# Mus musculus Tsc22d4 TSC22 domain family protein 4

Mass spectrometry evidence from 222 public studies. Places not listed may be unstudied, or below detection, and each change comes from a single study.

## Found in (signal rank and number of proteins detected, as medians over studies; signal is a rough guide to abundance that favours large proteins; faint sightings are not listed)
  intestine; rank 1300 of 7800 (2 studies, 1100 to 1500)
  large intestine; rank 1300 of 7300 (1 study)
  cortical thymic epithelial cells; rank 810 of 2900 (1 study)
  gonadal adipose tissue; rank 1300 of 6400 (1 study)
  bone marrow; rank 1500 of 7600 (2 studies, 1100 to 2000)
  cortex; rank 1400 of 6700 (1 study)
  mast cells; rank 1500 of 6600 (1 study)
  stomach; rank 1800 of 7700 (2 studies, 1300 to 2300)
  ovary; rank 1800 of 6900 (2 studies, 410 to 3100)
  skeletal muscle; rank 1500 of 5200 (4 studies, 270 to 2300)
  thymus; rank 1900 of 7800 (3 studies, 980 to 2100)
  astrocytes; rank 1900 of 6800 (2 studies, 1700 to 2100)
  renal proximal tubule cells; rank 1100 of 2000 (1 study)
  spinal cord stem cell cultures; rank 2300 of 7700 (1 study)
  B cells; rank 2000 of 6000 (3 studies, 1500 to 4800)
  small intestine; rank 1900 of 5200 (1 study)
  bone marrow neutrophils; rank 1700 of 4000 (3 studies, 1300 to 2000)
  spleen; rank 2500 of 7800 (8 studies, middle half 1800 to 3100)
  hematopoietic progenitor cells; rank 2300 of 6600 (1 study)
  dentate gyrus; rank 1900 of 4700 (1 study)
  femur; rank 2200 of 6200 (1 study)
  peritoneal mast cells; rank 2000 of 4700 (1 study)
  synovial fluid cells; rank 1600 of 3100 (1 study)
  forearm bone; rank 2300 of 6400 (1 study)
  pelvis; rank 2300 of 6100 (1 study)
  cytotoxic T cells; rank 2400 of 6600 (5 studies, 1200 to 2800)
  reticulocytes; rank 1600 of 2700 (1 study)
  testis; rank 2400 of 6600 (4 studies, 1800 to 3400)
  Th2 cells; rank 2600 of 7200 (2 studies, 2500 to 2700)
  cultured microglia; rank 2600 of 7000 (1 study)
  Th17 cells; rank 2400 of 6000 (1 study)
  γδT17 cells; rank 2400 of 6100 (1 study)
  CD4+ T cells; rank 2600 of 7100 (7 studies, 2100 to 3000)
  marginal zone B cells; rank 2200 of 4900 (1 study)
  splenic marginal zone B cells; rank 2200 of 4900 (1 study)
  peritoneal macrophages; rank 2600 of 6800 (1 study)
  podocytes; rank 2800 of 7400 (1 study)
  subcutaneous adipose tissue; rank 2600 of 6200 (2 studies, 2100 to 3100)
  Pfa1 cells; rank 2100 of 4100 (1 study)
  calvarial osteoblasts; rank 2300 of 4800 (1 study)
  natural killer cells; rank 2200 of 4600 (2 studies, 2100 to 2300)
  activated B cells; rank 2900 of 7800 (2 studies, 2700 to 3200)
  intestinal crypts; rank 2100 of 4100 (1 study)
  T cells; rank 2600 of 6100 (3 studies, 1900 to 2900)
  lung adenocarcinoma cells; rank 2500 of 5500 (1 study)
  lung fibroblasts; rank 2900 of 7100 (1 study)
  visceral adipose tissue; rank 2800 of 6300 (2 studies, 2200 to 3300)
  spleen B cells; rank 2700 of 5900 (2 studies, 2600 to 2800)
  BMA3.1A7 cells; rank 2600 of 5500 (1 study)
  bEnd.3 cells; rank 2600 of 5300 (2 studies, 1900 to 3200)
  peritoneal exudate cells; rank 2400 of 4700 (1 study)
  heart; rank 2500 of 5100 (8 studies, middle half 1500 to 3300)
  activated CD4+ T cells; rank 2400 of 4400 (1 study)
  lung; rank 3000 of 7000 (9 studies, middle half 2200 to 5100)
  CD8+ T cells; rank 3000 of 6700 (9 studies, middle half 2400 to 3200)
  lung neutrophils; rank 2200 of 3800 (1 study)
  right ventricle; rank 2600 of 4900 (3 studies, 2500 to 2800)
  kidney; rank 3200 of 7500 (4 studies, 1600 to 5900)
  Hoxb8-derived neutrophils; rank 2300 of 3900 (1 study)
  blood progenitor cells; rank 3400 of 8300 (1 study)
  bone marrow pro/pre-B cells; rank 2400 of 4200 (1 study)
  Hepa 1-6 cells; rank 3400 of 7800 (1 study)
  colon; rank 3600 of 8800 (3 studies, 2700 to 5400)
  striatum; rank 3200 of 6700 (4 studies, 2500 to 5700)
  left atrium; rank 2800 of 5300 (2 studies, 2800 to 2900)
  MH22a cells; rank 3100 of 6300 (1 study)
  brain; rank 3400 of 7500 (10 studies, middle half 2400 to 4100)
  liver sinusoidal endothelial cells; rank 3200 of 6500 (1 study)
  leukemia stem cells; rank 3100 of 6100 (2 studies, 2500 to 3600)
  BV-2 cells; rank 3100 of 6200 (3 studies, 1700 to 3900)
  left ventricle; rank 2800 of 4900 (3 studies, 2500 to 2900)
  hepatoma cells; rank 3700 of 8600 (1 study)
  hippocampal neurons; rank 3600 of 8000 (1 study)
  diaphragm; rank 3200 of 6100 (1 study)
  lineage-negative bone marrow cells; rank 2600 of 4000 (1 study)
  oocytes; rank 2500 of 3700 (1 study)
  cardiac outflow tract; rank 3300 of 6200 (1 study)
  microglia; rank 3200 of 6100 (6 studies, 1900 to 3900)
  subcutaneous white adipose tissue; rank 3200 of 6100 (3 studies, 1200 to 4600)
  soleus muscle; rank 2900 of 4800 (1 study)
  pancreatic cancer organoids; rank 3000 of 5100 (1 study)
  heart left ventricle; rank 2700 of 4200 (1 study)
  naive CD4+ T cells; rank 2700 of 4200 (2 studies, 2700 to 2800)
  full-grown oocytes; rank 2800 of 4200 (1 study)
  thoracic aorta; rank 3800 of 7900 (1 study)
  fetal liver HSPCs; rank 2600 of 3800 (1 study)
  blood myeloid cells; rank 3400 of 6000 (1 study)
  immortalized bone marrow-derived macrophages; rank 2900 of 4400 (3 studies, 2100 to 3300)
  midbrain; rank 3100 of 5100 (1 study)
  right atrium; rank 3300 of 5500 (2 studies, 2900 to 3700)
  cerebellum; rank 3600 of 6500 (4 studies, 2800 to 3700)
  E0771 cells; rank 3500 of 6000 (1 study)
  embryonic stem cells; rank 3800 of 7200 (4 studies, 3200 to 4500)
  Neuro-2a cells; rank 3800 of 7200 (2 studies, 3500 to 4200)
  sciatic nerve; rank 3600 of 6400 (3 studies, 460 to 4500)
  bone marrow inflammatory monocytes; rank 3700 of 6700 (1 study)
  hippocampus; rank 3700 of 6600 (7 studies, 1300 to 4600)
  mini-oocytes; rank 3600 of 6000 (1 study)
  AML cells; rank 3400 of 5600 (1 study)
  spermatogonia; rank 3900 of 7300 (1 study)
  calvaria; rank 3100 of 4600 (1 study)
  late 2-cell embryo; rank 3300 of 5200 (2 studies, 3200 to 3500)
  embryonic fibroblasts; rank 3900 of 6900 (9 studies, middle half 3300 to 4100)
  bone marrow-derived macrophages; rank 3700 of 6300 (5 studies, 3300 to 4500)
  RAW264.7 cells; rank 3400 of 5300 (3 studies, 3100 to 4000)
  glomerulus; rank 3700 of 6200 (2 studies, 3500 to 3900)
  Hoxb8 progenitor cells; rank 3300 of 4800 (1 study)
  spinal cord; rank 3500 of 5300 (2 studies, 2300 to 4600)
  brown adipose tissue; rank 4300 of 7900 (1 study)
  B16-F10 cells; rank 4100 of 7400 (1 study)
  lymph node T cells; rank 4000 of 7000 (1 study)
  cerebral cortex; rank 4100 of 7100 (2 studies, 3300 to 4900)
  retina; rank 4000 of 6900 (2 studies, 4000 to 4100)
  MutuDC cells; rank 3900 of 6400 (1 study)
  spermatocytes; rank 4200 of 7000 (1 study)
  liver; rank 4400 of 7000 (11 studies, middle half 3500 to 4800)
  ML-1 cells; rank 4400 of 7000 (1 study)
  pancreas; rank 4800 of 7900 (1 study)
  colon epithelial cells; rank 4700 of 7300 (2 studies, 4000 to 5400)
  glomeruli; rank 5400 of 9700 (1 study)
  splenic red pulp macrophages; rank 4400 of 6400 (1 study)
  pancreatic cancer cells; rank 4700 of 7100 (1 study)
  fibroblasts; rank 4900 of 7900 (1 study)
  thalamus; rank 5200 of 8800 (1 study)
  pancreatic islets; rank 5100 of 8500 (2 studies, 4900 to 5300)
  IMG microglial cells; rank 5100 of 7700 (2 studies, 4900 to 5300)
  spinal cord macrophages; rank 5800 of 8400 (1 study)

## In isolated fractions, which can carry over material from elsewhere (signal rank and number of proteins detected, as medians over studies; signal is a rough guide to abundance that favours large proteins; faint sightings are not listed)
  bone marrow, cytoplasm; rank 1900 of 8000 (1 study)
  hippocampus, cytosol; rank 2200 of 7800 (1 study)

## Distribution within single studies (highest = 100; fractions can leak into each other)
  thymus 100, spleen 29
  cultured microglia 100, BV-2 cells 41, microglia 35
  skeletal muscle 100, heart 23, brain 13, subcutaneous white adipose tissue 11, down to spleen 6

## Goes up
  rapamycin vs no rapamycin, both with anti-IgM + anti-CD40 + IL-4 — primary B cells from mouse lymph nodes, activated in culture — 1.8x (n=3)
  day 4 neutrophils vs day 0 progenitors, control cells — neutrophils differentiated from mouse Hoxb8 cells for 4 days vs mouse Hoxb8 cell-derived progenitors, before differentiation — 2x (n=3)
  hepatocyte-specific Atg7 knockout vs control — cytoplasmic fraction of livers from 3-month-old C57BL/6 mice — 2.6x
  hepatocyte Atg7 knockout with p62 S351A vs control — cytoplasmic fraction of livers from 3-month-old C57BL/6 mice — 2.3x
  IgE and IL-4 vs untreated — cultured primary mouse mast cells — 1.6x (n=4)
  postnatal day 15 vs day 10 — oocytes isolated from mouse ovaries — 5.7x (n=6)

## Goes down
  LPS + IL-4 stimulation vs naive — primary B cells from mouse lymph nodes, activated in culture — 2.3x (n=3)
  LPS and IL-4 (24 h) vs naive — CD19+ B cells sorted from lymph nodes of adult C57BL/6 mice — 1.8x (n=3)
  anti-CD40 + IL-4 (40 h) vs naive — B cells purified from lymph nodes of adult C57BL/6 mice — 2.1x (n=3)
  anti-IgM (40 h) vs naive — B cells purified from lymph nodes of adult C57BL/6 mice — 2.4x (n=3)
  anti-IgM + anti-CD40 (40 h) vs naive — B cells purified from lymph nodes of adult C57BL/6 mice — 2.8x (n=3)
  anti-IgM + anti-CD40 + IL-4 (40 h) vs naive — B cells purified from lymph nodes of adult C57BL/6 mice — 2.4x (n=3)
  anti-IgM + IL-4 (40 h) vs naive — B cells purified from lymph nodes of adult C57BL/6 mice — 2.2x (n=3)
  CD3/CD28 activation for 24 h vs non-stimulated, empty vector — primary CD4+ T cells from mice transduced with an empty vector — 1.6x (n=4)
  CD3/CD28 activation for 48 h vs non-stimulated, empty vector — primary CD4+ T cells from mice transduced with an empty vector — 2x (n=4)
  CD3/CD28 stimulation for 48 h vs not stimulated, Foxk1 knockout — CD8+ T cells from wild-type mice — 2.5x (n=4)
  wild-type C. rodentium-attached cells (6 dpi) vs uninfected — EpCAM+ colonic epithelial cells sorted from distal colon of C57BL/6 mice — 3.1x (n=3)
  CRM12 C. rodentium-attached cells (6 dpi) vs uninfected — EpCAM+ colonic epithelial cells sorted from distal colon of C57BL/6 mice — 2.7x (n=3)
  CYLD-deficient vs wild-type, day 4 of reprogramming — mouse embryonic fibroblasts and early iPSC colonies during reprogramming with Yamanaka factors — quantified only in WT day 4 (n=3)
  AML1-ETO-driven vs MLL-AF9-driven leukemia — leukemia stem cell-enriched GFP+Kit+ bone marrow cells from mice transplanted with LSK cells transduced with an oncogene — 1.7x (n=4)
  low arginine vs normal arginine medium, both with GCN2iB — mouse MBEC4 brain microvascular endothelial cells — 1.7x (n=3)
  8F mini-oocytes (day 21) vs in vivo fully grown oocytes — oocyte-like cells (mini-oocytes) induced in culture from mouse embryonic stem cells vs fully grown oocytes collected from ovaries of mice — 1.6x (n=3)
  24 h 2D culture of primary hepatocytes vs whole liver — primary hepatocytes isolated from liver of adult male C57BL/6NTac mice and 2D-cultured vs liver of adult male C57BL/6NTac mice — 3.5x (n=8)

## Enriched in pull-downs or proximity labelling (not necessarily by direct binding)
  astrocyte TurboID pull-down vs tdTomato control pull-down, both PBS-injected — streptavidin pull-downs of biotinylated proteins from cortex of adult mice with astrocyte-specific AAV expression — 18x (n=3)
  astrocyte TurboID pull-down vs tdTomato control pull-down, both LPS-injected — streptavidin pull-downs of biotinylated proteins from cortex of adult mice with astrocyte-specific AAV expression — 31x (n=3)
  astrocyte TurboID endfoot pull-down vs tdTomato control pull-down, both LPS-injected — streptavidin pull-downs of biotinylated proteins from isolated cortical blood vessels of adult mice with astrocyte-specific AAV expression — quantified only in TurboID LPS (n=3)
  Flag-EZH2 pull-down vs untagged control — anti-FLAG pull-downs from testis nuclear extracts of adult mice — quantified only in EZH2-Flag (n=2)

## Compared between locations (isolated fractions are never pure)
  liver vs brain — Mus musculus — 1.8x lower (n=2)
  sorted mast cells vs total peritoneal exudate cells — Mus musculus — 2.1x higher (n=6)
  thymus vs spleen — Mus musculus — 3x higher (n=3)

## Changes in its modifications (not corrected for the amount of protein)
  S123 phosphorylation (Q9EQN3): JAK2 V617F vs wild-type JAK2, both untreated — mouse Ba/F3 pro-B cells expressing JAK2 — 4.2x lower (n=4)
  S123 phosphorylation (Q9EQN3): 4OHT induction of cRAF-ErT2 (2 h) vs non-induced, both with DMSO — Erk1-knockout, Erk2-null mouse embryonic stem cells expressing analogue-sensitive Erk2 Q103A and inducible cRAF-ErT2 — 1.9x lower (n=3)
  S123 phosphorylation (Q9EQN3): 1-NM-PP1 vs DMSO pretreatment, both with 4OHT induction — Erk1-knockout, Erk2-null mouse embryonic stem cells expressing analogue-sensitive Erk2 Q103A and inducible cRAF-ErT2 — 1.5x higher (n=3)
  S123 phosphorylation (Q9EQN3): enalapril and metoprolol vs saline, in sham-operated mice — left ventricle tissue of adult mice — 2.3x higher (n=6)
  S165 phosphorylation (Q9EQN3): insulin (100 nM, 10 min) vs no insulin, in dexamethasone-treated cells — mouse 3T3-L1 adipocytes differentiated in culture — 2.2x lower (n=4)
  S165 phosphorylation (Q9EQN3): chronic insulin vs untreated, both insulin-stimulated — mouse 3T3-L1 adipocytes differentiated in culture — 2.3x higher (n=4)
  S165 phosphorylation (Q9EQN3): dexamethasone vs untreated, both unstimulated — mouse 3T3-L1 adipocytes differentiated in culture — 2x higher (n=4)
  S165 phosphorylation (Q9EQN3): EPO vs untreated, wild-type JAK2 — mouse Ba/F3 pro-B cells expressing JAK2 — 2.3x lower (n=4)
  S165 phosphorylation (Q9EQN3): ruxolitinib and EPO vs EPO alone, wild-type JAK2 — mouse Ba/F3 pro-B cells expressing JAK2 — 2x higher (n=4)
  S165 phosphorylation (Q9EQN3): 4OHT induction of cRAF-ErT2 (2 h) vs non-induced, both with DMSO — Erk1-knockout, Erk2-null mouse embryonic stem cells expressing analogue-sensitive Erk2 Q103A and inducible cRAF-ErT2 — 2x lower (n=3)
  S165 phosphorylation (Q9EQN3): high KCl (56 mM, 5 min) vs low KCl (5.6 mM, 5 min) — cultured hippocampal neurons from mouse embryos (DIV21) — 3.7x lower (n=4)
  S187 phosphorylation (Q9EQN3): insulin (100 nM, 10 min) vs no insulin, in dexamethasone-treated cells — mouse 3T3-L1 adipocytes differentiated in culture — quantified only in dex insulin (n=4)
  S189 phosphorylation (Q9EQN3): chronic insulin vs untreated, both insulin-stimulated — mouse 3T3-L1 adipocytes differentiated in culture — 2.1x higher (n=4)
  S189 phosphorylation (Q9EQN3): antimycin A vs untreated, both insulin-stimulated — mouse 3T3-L1 adipocytes differentiated in culture — 1.8x lower (n=4)
  S189 phosphorylation (Q9EQN3): JAK2 V617F vs wild-type JAK2, both untreated — mouse Ba/F3 pro-B cells expressing JAK2 — 1.8x higher (n=4)
  S189 phosphorylation (Q9EQN3): BVD-523 vs no inhibitor, Erk1 R84S, day 3 — mouse NIH3T3 cell clones stably expressing human Erk1 — 2.3x higher (n=3)
  S216 phosphorylation (Q9EQN3): HBSS starvation (1 h) vs fed DMEM, in ULK1-re-expressing cells — ULK1/ULK2 double knockout mouse embryonic fibroblasts — 1.9x higher (n=5)
  S219 phosphorylation (Q9EQN3): insulin stimulation vs no insulin, both untreated — 3T3-L1 adipocytes differentiated in culture from fibroblasts — 2.2x lower (n=4)
  S24 phosphorylation (Q9EQN3): insulin stimulation vs no insulin, both untreated — 3T3-L1 adipocytes differentiated in culture from fibroblasts — 2.6x higher (n=4)
  S254 and/or S258 phosphorylation (Q9EQN3): LY2090314 (100 nM, 20 min) vs DMSO — mouse 3T3-L1 adipocytes differentiated in culture — 7.6x lower (n=4)
  S254 and/or S258 phosphorylation (Q9EQN3): quizartinib (24 h) vs untreated — mouse Ba/F3 cells expressing FLT3-ITD with the insertion in the juxtamembrane domain — 2.1x lower (n=4)
  S271 phosphorylation (Q9EQN3): BCNU and auranofin (2 h) vs untreated, both without insulin — 3T3-L1 adipocytes differentiated in culture from fibroblasts — 1.9x higher (n=4)
  S271 phosphorylation (Q9EQN3): insulin stimulation vs no insulin, both untreated — 3T3-L1 adipocytes differentiated in culture from fibroblasts — 7.2x higher (n=4)
  S271 phosphorylation (Q9EQN3): insulin (100 nM, 10 min) vs no insulin, in control cells — mouse 3T3-L1 adipocytes differentiated in culture — 5.7x higher (n=6)
  S271 phosphorylation (Q9EQN3): insulin (100 nM, 10 min) vs no insulin, in chronic insulin-treated cells — mouse 3T3-L1 adipocytes differentiated in culture — 4.7x higher (n=4)
  S271 phosphorylation (Q9EQN3): insulin (100 nM, 10 min) vs no insulin, in dexamethasone-treated cells — mouse 3T3-L1 adipocytes differentiated in culture — 4.9x higher (n=4)
  S271 phosphorylation (Q9EQN3): insulin (100 nM, 10 min) vs no insulin, in TNF-treated cells — mouse 3T3-L1 adipocytes differentiated in culture — 4.3x higher (n=4); this study has 2 more such comparisons
  S271 phosphorylation (Q9EQN3): Ybx1 shRNA knockdown vs non-targeting shRNA — mouse Ba/F3 pro-B cells expressing JAK2 V617F — 1.8x lower (n=4)
  S271 phosphorylation (Q9EQN3): quizartinib (1.5 h) vs untreated — mouse Ba/F3 cells expressing FLT3-ITD with the insertion in the juxtamembrane domain — 4.8x lower (n=4)
  S271 phosphorylation (Q9EQN3): quizartinib (24 h) vs untreated — mouse Ba/F3 cells expressing FLT3-ITD with the insertion in the juxtamembrane domain — 5.1x lower (n=4)
  S271 phosphorylation (Q9EQN3): quizartinib (24 h) vs untreated — mouse Ba/F3 cells expressing FLT3-ITD with the insertion in the tyrosine kinase domain — 4.4x lower (n=4)
  S271 phosphorylation (Q9EQN3): pilocarpine-induced status epilepticus vs mock treatment, both 4 h after, diazepam given to both — hippocampus of adult male C57BL/6N mice — 1.5x higher (n=4)
  S271 phosphorylation (Q9EQN3): day 3 vs day 1 after plating, Erk1 R84H — mouse NIH3T3 cell clones stably expressing human Erk1 — 2.6x lower (n=3)
  S30 phosphorylation (Q9EQN3): insulin (100 nM, 10 min) vs no insulin, in control cells — mouse 3T3-L1 adipocytes differentiated in culture — 2.6x higher (n=6)
  S30 phosphorylation (Q9EQN3): insulin (100 nM, 10 min) vs no insulin, in dexamethasone-treated cells — mouse 3T3-L1 adipocytes differentiated in culture — 2.5x higher (n=4)
  S62 phosphorylation (Q9EQN3): chronic insulin vs untreated, both insulin-stimulated — mouse 3T3-L1 adipocytes differentiated in culture — 1.7x higher (n=4)
  S62 phosphorylation (Q9EQN3): TNF vs untreated, both insulin-stimulated — mouse 3T3-L1 adipocytes differentiated in culture — 1.8x higher (n=4)
  S62 phosphorylation (Q9EQN3): JAK2 V617F vs wild-type JAK2, both untreated — mouse Ba/F3 pro-B cells expressing JAK2 — 1.6x lower (n=4)
  S62 phosphorylation (Q9EQN3): 32 °C vs 37 °C, both in 350 mOsm/l medium — quiescent primary lung fibroblasts from mice, grown to confluence in culture — 1.4x higher (n=2)
  T183 phosphorylation (Q9EQN3): BCNU and auranofin (2 h) vs untreated, both stimulated with insulin — 3T3-L1 adipocytes differentiated in culture from fibroblasts — 2.1x lower (n=4)
  T183 phosphorylation (Q9EQN3): chronic insulin vs untreated, both insulin-stimulated — mouse 3T3-L1 adipocytes differentiated in culture — 1.8x higher (n=4)
  T183 phosphorylation (Q9EQN3): EPO vs untreated, wild-type JAK2 — mouse Ba/F3 pro-B cells expressing JAK2 — 2.1x lower (n=4)
  T183 phosphorylation (Q9EQN3): ruxolitinib and EPO vs EPO alone, wild-type JAK2 — mouse Ba/F3 pro-B cells expressing JAK2 — 3.4x higher (n=4)
  T183 phosphorylation (Q9EQN3): HBSS starvation (1 h) vs fed DMEM, in ULK1-re-expressing cells — ULK1/ULK2 double knockout mouse embryonic fibroblasts — 1.5x higher (n=5)
  T183 phosphorylation (Q9EQN3): 32 °C vs 37 °C, both in 350 mOsm/l medium — quiescent primary lung fibroblasts from mice, grown to confluence in culture — 1.8x higher (n=2)
  T223 phosphorylation (Q9EQN3): BCNU and auranofin (2 h) vs untreated, both stimulated with insulin — 3T3-L1 adipocytes differentiated in culture from fibroblasts — 2.2x lower (n=4)
  T223 phosphorylation (Q9EQN3): chronic insulin vs untreated, both insulin-stimulated — mouse 3T3-L1 adipocytes differentiated in culture — 1.8x higher (n=4)
  T223 phosphorylation (Q9EQN3): enalapril and metoprolol vs saline, in sham-operated mice — left ventricle tissue of adult mice — 2.2x higher (n=6)
  T57 phosphorylation (Q9EQN3): insulin (100 nM, 10 min) vs no insulin, in control cells — mouse 3T3-L1 adipocytes differentiated in culture — 3.2x lower (n=6)
  T57 phosphorylation (Q9EQN3): insulin (100 nM, 10 min) vs no insulin, in dexamethasone-treated cells — mouse 3T3-L1 adipocytes differentiated in culture — 1.8x lower (n=4)
  T57 phosphorylation (Q9EQN3): insulin (100 nM, 10 min) vs no insulin, in TNF-treated cells — mouse 3T3-L1 adipocytes differentiated in culture — 2.2x lower (n=4)
  T57 phosphorylation (Q9EQN3): insulin (100 nM, 10 min) vs no insulin, in antimycin A-treated cells — mouse 3T3-L1 adipocytes differentiated in culture — 2.4x lower (n=4); this study has 2 more such comparisons
  T57 phosphorylation (Q9EQN3): EPO vs untreated, wild-type JAK2 — mouse Ba/F3 pro-B cells expressing JAK2 — 1.8x lower (n=4)
  T57 phosphorylation (Q9EQN3): ruxolitinib and EPO vs EPO alone, wild-type JAK2 — mouse Ba/F3 pro-B cells expressing JAK2 — 1.7x higher (n=4)
  Y262 phosphorylation (Q9EQN3): insulin (100 nM, 10 min) vs no insulin, in MPQ-treated cells — mouse 3T3-L1 adipocytes differentiated in culture — 2.6x higher (n=4)